## VIPAS39 (Spermatogenesis-defective protein 39 homolog), Homo sapiens (entries 1 to 223 of 446)

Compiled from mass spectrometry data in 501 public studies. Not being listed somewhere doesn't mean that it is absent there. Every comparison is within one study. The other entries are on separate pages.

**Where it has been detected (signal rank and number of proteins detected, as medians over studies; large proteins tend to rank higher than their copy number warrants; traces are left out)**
soleus muscle [rank 810 of 5800 (1 study)]
LS1034 cells [rank 1200 of 7900 (1 study)]
blood platelets [rank 1000 of 3700 (2 studies, 710 to 1400)]
white matter [rank 1600 of 6900 (1 study)]
LM2 cells [rank 1700 of 7400 (1 study)]
MCF7 and T47D cells [rank 1800 of 7400 (1 study)]
urothelial cells [rank 1800 of 7500 (1 study)]
renal proximal tubular epithelial cells [rank 1800 of 7500 (1 study)]
renal proximal tubular epithelial cells (Homo sapiens with BK polyomavirus) [rank 1900 of 7500 (1 study)]
urothelial cells (Homo sapiens with BK polyomavirus) [rank 1900 of 7500 (1 study)]
fibroblasts (Homo sapiens with human cytomegalovirus) [rank 1900 of 6600 (1 study)]
BE(2)-C cells [rank 2100 of 7400 (1 study)]
TEX cells [rank 2000 of 6800 (1 study)]
colorectal tumor [rank 2400 of 10000 (1 study)]
A549-ACE2 cells (Homo sapiens with Severe acute respiratory syndrome-related coronavirus) [rank 1700 of 4800 (1 study)]
T2 cells [rank 1700 of 4700 (1 study)]
kidney tubular epithelial cells [rank 2400 of 9200 (1 study)]
iPSC-derived neuronal cells [rank 2200 of 7600 (1 study)]
DAOY cells [rank 2000 of 5900 (2 studies, 1700 to 2300)]
hESC-derived organoids [rank 2300 of 7200 (1 study)]
RC-K8 cells [rank 2400 of 7800 (1 study)]
JJN-3 cells [rank 2500 of 8400 (1 study)]
giant cell tumor of bone cells [rank 2300 of 7000 (1 study)]
bone marrow mesenchymal stem cells [rank 2300 of 7100 (1 study)]
iPSC-derived cardiac cells [rank 2300 of 6800 (1 study)]
A549 cells (Homo sapiens with Influenza A virus) [rank 2600 of 8800 (2 studies, 1900 to 3300)]
colorectal cancer organoids [rank 2300 of 6300 (2 studies, 2000 to 2500)]
SH-SY5Y cells [rank 2500 of 7500 (11 studies, middle half 2300 to 3000)]
peripheral blood mononuclear cells [rank 2300 of 6300 (3 studies, 2100 to 2500)]
differentiated neural progenitor cells [rank 2200 of 5900 (1 study)]
MDA-MB-231-LM2 cells [rank 2200 of 5600 (1 study)]
MUTZ-3 cells [rank 1900 of 4200 (1 study)]
1BR3-hTERT cells [rank 2500 of 7400 (1 study)]
retinal pigment epithelium [rank 2500 of 7100 (1 study)]
iPSC-derived cortical neurons [rank 2200 of 5500 (2 studies)]
ME-1 cells [rank 2300 of 5800 (1 study)]
MEG-01 cells [rank 2600 of 7300 (2 studies, 2300 to 2800)]
iPSC-derived myoblasts [rank 2300 of 5700 (1 study)]
HaCaT cells (Homo sapiens with Human alphaherpesvirus 1) [rank 2300 of 5800 (1 study)]
COR-L24 cells [rank 2800 of 8500 (1 study)]
osteoblasts [rank 2600 of 7100 (1 study)]
SK-BR-3 cells [rank 2300 of 5700 (2 studies, 1700 to 2900)]
iPSC-derived retinal pigment epithelium [rank 2700 of 7600 (1 study)]
cervical squamous cell carcinoma cells [rank 2400 of 6300 (1 study)]
NCI-H1568 cells [rank 2600 of 7200 (1 study)]
AML cells [rank 2400 of 6000 (3 studies, 1200 to 3700)]
T47D cells [rank 2300 of 5700 (4 studies, 900 to 2500)]
mesangial cells [rank 2600 of 6800 (1 study)]
skeletal muscle myotubes [rank 1800 of 3600 (1 study)]
HFFF-TERT fibroblasts (Homo sapiens with human cytomegalovirus) [rank 2300 of 5800 (1 study)]
iPSC-derived neurons [rank 2600 of 6900 (5 studies, 1500 to 3300)]
mesenchymal stem cells [rank 2600 of 6900 (2 studies, 2500 to 2700)]
induced neurons [rank 2800 of 7600 (3 studies, 2300 to 3100)]
iPSC-derived macrophages [rank 2700 of 7200 (2 studies, 2600 to 2900)]
TIG-3 cells [rank 2600 of 6700 (1 study)]
A549 cells (Homo sapiens with Severe acute respiratory syndrome coronavirus 2) [rank 2500 of 6000 (2 studies, 2400 to 2600)]
EOL-1 cells [rank 2500 of 5900 (1 study)]
platelets [rank 2000 of 3800 (2 studies)]
patient-derived tumoroids [rank 2600 of 6600 (1 study)]
BT-474 cells [rank 2500 of 5800 (4 studies, 1800 to 3500)]
SK-N-SH cells (Homo sapiens with Severe acute respiratory syndrome coronavirus 2) [rank 2200 of 4600 (1 study)]
placenta barrier model [rank 2700 of 7000 (1 study)]
T-ALL cells [rank 2800 of 7500 (1 study)]
gingival fibroblasts (Homo sapiens with Human alphaherpesvirus 1) [rank 2400 of 5200 (1 study)]
SD-1 cells [rank 2500 of 5700 (1 study)]
ovarian clear cell carcinoma cells [rank 2600 of 6100 (1 study)]
KM12 cells [rank 2700 of 6700 (1 study)]
CA1 region of hippocampus [rank 2400 of 5300 (1 study)]
perirhinal cortex [rank 2300 of 4900 (1 study)]
osteosarcoma cells [rank 2800 of 7100 (1 study)]
cancer-associated fibroblasts [rank 2700 of 6700 (2 studies, 2400 to 3100)]
lymphoma cell lines [rank 3200 of 9100 (1 study)]
embryoid bodies [rank 3300 of 9500 (1 study)]
KBM-7 cells [rank 2900 of 7500 (1 study)]
low-grade serous ovarian cancer cells [rank 2000 of 3400 (1 study)]
HCCLM3 cells [rank 2600 of 5800 (1 study)]
MDA-MB-468 cells [rank 3100 of 8200 (2 studies, 2500 to 3700)]
MV4-11 cells [rank 2900 of 7000 (4 studies, 2800 to 4100)]
telencephalic organoids [rank 2600 of 5900 (1 study)]
entorhinal cortex [rank 2400 of 4800 (1 study)]
Ramos cells [rank 2800 of 6700 (2 studies, 1900 to 3700)]
HT-1080 cells [rank 3200 of 8500 (2 studies, 2700 to 3700)]
intestinal organoid monolayers (Homo sapiens with microbial community) [rank 2800 of 6300 (1 study)]
mobilized peripheral blood CD34+ cells [rank 3200 of 8300 (1 study)]
THP-1 macrophages (Homo sapiens with Vaccinia virus) [rank 3000 of 7200 (1 study)]
synovial membrane [rank 2900 of 7000 (1 study)]
Hs 578T cells [rank 2600 of 5500 (1 study)]
MCF10A cells [rank 3000 of 7400 (3 studies, 2100 to 3000)]
HaCaT cells [rank 3200 of 8400 (3 studies, 2500 to 3400)]
cholangiocytes [rank 3100 of 7500 (1 study)]
skin fibroblasts [rank 2500 of 4900 (4 studies, 1800 to 5200)]
OCI-AML3 cells [rank 2800 of 6000 (1 study)]
brain [rank 2500 of 5100 (2 studies, 2500 to 2600)]
glioblastoma cells [rank 3300 of 8700 (2 studies, 3200 to 3500)]
U2OS cells [rank 3100 of 7400 (7 studies, 2500 to 4000)]
KG-1 cells [rank 2800 of 6000 (1 study)]
pancreatic cancer cells [rank 3000 of 7000 (2 studies, 2500 to 3500)]
A549-ACE2 cells [rank 2600 of 5300 (2 studies, 1900 to 3300)]
temporal cortex [rank 2500 of 4800 (2 studies, 2200 to 2800)]
NCI-H929 cells [rank 3300 of 8500 (1 study)]
2-cell embryo [rank 2800 of 6100 (1 study)]
SET-2 cells [rank 2800 of 5900 (1 study)]
NALM-6 cells [rank 3300 of 8100 (1 study)]
LS180 cells [rank 3800 of 11000 (1 study)]
CD34+ hematopoietic stem/progenitor cells [rank 3000 of 7000 (1 study)]
leukemic stem/progenitor cells [rank 3200 of 7800 (1 study)]
kidney [rank 2700 of 5400 (2 studies)]
Mono-Mac-6 cells [rank 2800 of 6000 (1 study)]
hTERT RPE-1 cells [rank 3200 of 7800 (2 studies, 2900 to 3600)]
MCF-7 cells [rank 3000 of 6700 (16 studies, middle half 2600 to 3600)]
iPS cells [rank 3100 of 7100 (2 studies, 2600 to 3600)]
KG-1a cells [rank 2800 of 6000 (1 study)]
prefrontal cortex [rank 3400 of 8500 (1 study)]
naive pluripotent stem cells [rank 2400 of 4300 (1 study)]
iPSC-derived neural cells [rank 3400 of 8300 (1 study)]
neural stem cells [rank 3400 of 8400 (2 studies, 3200 to 3600)]
KM12C cells [rank 3100 of 6800 (1 study)]
Jurkat cells [rank 3200 of 7100 (10 studies, middle half 2700 to 4000)]
MOLM-13 cells [rank 3300 of 7600 (2 studies, 2700 to 3800)]
HUVEC [rank 3300 of 7500 (4 studies, 2900 to 4200)]
UT-7 cells [rank 2900 of 5900 (1 study)]
GAMG cells [rank 3200 of 7000 (2 studies, 2400 to 4000)]
NCI-H2030 cells [rank 3000 of 6200 (1 study)]
hippocampus [rank 2600 of 4700 (2 studies, 2400 to 2800)]
PL-21 cells [rank 2900 of 5700 (1 study)]
blood outgrowth endothelial cells [rank 3500 of 8300 (1 study)]
trophoblast stem cells [rank 2700 of 5200 (2 studies, 1500 to 4000)]
stem cell-derived islets [rank 2600 of 4700 (1 study)]
MEL202 R625G-DEG cells [rank 3400 of 7900 (1 study)]
HMy2.C1R cells [rank 3400 of 7700 (1 study)]
Caco-2 cells [rank 3200 of 6800 (3 studies, 140 to 3800)]
SK-MEL-28 cells [rank 4000 of 11000 (1 study)]
Calu-3 cells (Homo sapiens with Severe acute respiratory syndrome coronavirus 2) [rank 3300 of 7400 (4 studies, 2800 to 4500)]
limbal epithelial stem cells [rank 2500 of 4100 (1 study)]
Ishikawa cells [rank 3200 of 6800 (1 study)]
A549 cells [rank 3300 of 7300 (17 studies, middle half 2900 to 3700)]
AsPC-1 cells [rank 3200 of 6700 (1 study)]
cerebral cortex [rank 2900 of 5600 (3 studies, 2700 to 3400)]
cortical organoids [rank 2700 of 4900 (3 studies, 2700 to 3000)]
ML-2 cells [rank 3000 of 5800 (1 study)]
BT-549 cells [rank 3000 of 5900 (2 studies)]
HEL92.1.7 cells [rank 3000 of 5800 (1 study)]
OPM-2 cells [rank 3500 of 8100 (1 study)]
liver endothelial cells [rank 3600 of 8400 (1 study)]
MFM223 and MDA-MB-231 cells [rank 3300 of 6900 (1 study)]
THP-1 cells [rank 3000 of 6000 (9 studies, middle half 2800 to 3200)]
adrenal gland [rank 3300 of 6900 (2 studies, 2500 to 4100)]
Kasumi-1 cells [rank 3000 of 5900 (1 study)]
exocrine pancreas parenchyma [rank 3000 of 5900 (1 study)]
luminal progenitor cells [rank 3000 of 5800 (1 study)]
MM6 cells [rank 3000 of 5900 (1 study)]
NBL-S cells [rank 2500 of 3900 (1 study)]
kidney tubulointerstitium [rank 3300 of 6800 (1 study)]
astrocytes [rank 3000 of 5600 (1 study)]
RS4;11 cells [rank 3000 of 5800 (1 study)]
OCI-AML5 cells [rank 3100 of 5900 (1 study)]
dermal microvascular endothelial cells [rank 3300 of 6700 (2 studies, 3200 to 3300)]
OCI-AML2 cells [rank 3100 of 6100 (1 study)]
HFFF-TERT fibroblasts (Homo sapiens with Human betaherpesvirus 5) [rank 3500 of 7800 (1 study)]
Merkel cell carcinoma xenograft tumor (Homo sapiens with Mus musculus) [rank 4100 of 11000 (1 study)]
SIG-M5 cells [rank 3100 of 5800 (1 study)]
A549-hACE2 cells (Homo sapiens with Severe acute respiratory syndrome coronavirus 2) [rank 3300 of 6700 (1 study)]
midbrain organoids [rank 3200 of 6300 (1 study)]
hepatocytes [rank 2900 of 5100 (1 study)]
medulloblastoma tumor [rank 3700 of 8300 (1 study)]
bronchial epithelial cells [rank 3000 of 5500 (1 study)]
THP-1 macrophages [rank 3000 of 5500 (5 studies, 1500 to 3500)]
pelvis [rank 3000 of 5400 (1 study)]
pancreatic duct-like organoids [rank 2900 of 5200 (2 studies, 2500 to 3300)]
endothelial colony forming cells [rank 3700 of 8300 (1 study)]
Ewing sarcoma xenograft tumors (Homo sapiens with Mus musculus) [rank 3000 of 5600 (1 study)]
SaOS-2 cells [rank 3400 of 7000 (1 study)]
cardiac fibroblasts [rank 2500 of 3900 (1 study)]
cerebral organoids [rank 3400 of 7200 (4 studies, 2000 to 3900)]
pericytes [rank 3300 of 6500 (1 study)]
NB1 cells [rank 3700 of 8300 (2 studies, 3400 to 4000)]
bronchial epithelial cells (Homo sapiens with Severe acute respiratory syndrome-related coronavirus) [rank 3000 of 5400 (1 study)]
monocytes [rank 2500 of 3900 (1 study)]
microglia [rank 3500 of 7200 (1 study)]
mature monocyte-derived dendritic cells [rank 2500 of 3800 (1 study)]
pancreatic neuroendocrine neoplasm [rank 3400 of 7000 (1 study)]
A549-hACE2 cells [rank 3300 of 6700 (1 study)]
SW1463 cells [rank 3800 of 8600 (1 study)]
U-937 cells [rank 3300 of 6400 (3 studies, 3000 to 3500)]
NB4 cells [rank 3200 of 6000 (1 study)]
temporal artery [rank 2600 of 4200 (1 study)]
monocyte-derived macrophages [rank 3100 of 5800 (5 studies, 2300 to 4700)]
HUVEC-CS cells [rank 3200 of 5900 (1 study)]
UM-UC-3 cells [rank 3000 of 5200 (1 study)]
vertebra bone marrow [rank 3000 of 5400 (1 study)]
kidney endothelial cells [rank 3800 of 8500 (1 study)]
craniopharyngioma [rank 3000 of 5300 (1 study)]
T24 cells [rank 3600 of 7700 (2 studies, 3500 to 3700)]
pancreatic tumor [rank 3700 of 8200 (2 studies, 3600 to 3900)]
dentate gyrus [rank 2900 of 4900 (1 study)]
SKM-1 cells [rank 3200 of 6000 (1 study)]
astrocytes (Homo sapiens with Severe acute respiratory syndrome coronavirus 2) [rank 3100 of 5600 (1 study)]
OKF6/TERT1 cells [rank 2700 of 4100 (1 study)]
vertebra [rank 3100 of 5700 (1 study)]
dermal lymphatic endothelial cells [rank 2800 of 4600 (1 study)]
iPSC-derived midbrain progenitor cells [rank 3400 of 6700 (1 study)]
blood neutrophils [rank 2700 of 4100 (5 studies, 890 to 2900)]
medulloblastoma [rank 3700 of 7700 (2 studies, 3600 to 3700)]
1321N1 cells [rank 4300 of 11000 (1 study)]
brain microvascular endothelial cells [rank 3400 of 6500 (2 studies, 3100 to 3700)]
neutrophils [rank 3000 of 5000 (1 study)]
cardiac endothelial cells [rank 3800 of 8400 (1 study)]
thoracic aorta [rank 3500 of 6800 (1 study)]
MM.1S cells [rank 3500 of 7000 (3 studies, 2300 to 5300)]
lung endothelial cells [rank 3900 of 8500 (1 study)]
HFFF-TERT fibroblasts [rank 3500 of 6900 (2 studies, 3400 to 3600)]
B cells [rank 2900 of 4900 (2 studies, 1900 to 4000)]
MDA-MB-415 cells [rank 2700 of 4000 (1 study)]
stem cell-derived cerebral organoids [rank 3100 of 5600 (1 study)]
iPSC-derived astrocytes (Homo sapiens with JC polyomavirus) [rank 3700 of 7600 (1 study)]
foreskin fibroblasts [rank 3600 of 7200 (1 study)]
lung [rank 4000 of 8800 (3 studies, 3800 to 4400)]
WaGa cells (Homo sapiens with Merkel cell polyomavirus) [rank 2700 of 4200 (1 study)]
U-87 MG cells [rank 3800 of 7900 (2 studies, 3100 to 4400)]
JeKo-1 cells [rank 3200 of 5500 (1 study)]
iPSC-derived endothelial cells [rank 3500 of 6700 (1 study)]
induced pluripotent stem cells [rank 3800 of 7900 (11 studies, middle half 3300 to 4000)]
NCI-H660 cells [rank 4200 of 9500 (1 study)]